Title: Alpha/beta-Hydrolases superfamily protein (At2g36290) in Arabidopsis thaliana [AT2G36290]

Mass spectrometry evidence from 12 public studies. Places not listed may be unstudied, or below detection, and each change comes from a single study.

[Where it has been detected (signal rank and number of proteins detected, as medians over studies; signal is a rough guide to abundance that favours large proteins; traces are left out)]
* root  no. 1200 of 7100 (4 studies, 700 to 2700)
* seedling  no. 2800 of 4400 (4 studies, 2300 to 3300)
* seed  no. 4900 of 7800 (1 study)
* whole plant  no. 6500 of 10000 (1 study)

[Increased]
* whole seedlings of Arabidopsis thaliana Col-0 grown 3 days in the dark | 24 h white light vs 0 h (etiolated) | 2.9-fold (n=3)
* whole seedlings of Arabidopsis thaliana Col-0 grown 3 days in the dark | 48 h white light vs 0 h (etiolated) | 3.5-fold (n=3)
* whole seedlings of Arabidopsis thaliana Col-0 grown 3 days in the dark | 72 h white light vs 0 h (etiolated) | 4.1-fold (n=3)
* whole seedlings of Arabidopsis thaliana Col-0 grown 3 days in the dark | 96 h white light vs 0 h (etiolated) | 5.2-fold (n=3)
* 3-day-old Arabidopsis thaliana seedlings | bpg2 mutant with heterozygous uS10c deletion vs wild type | 3.6-fold (n=3)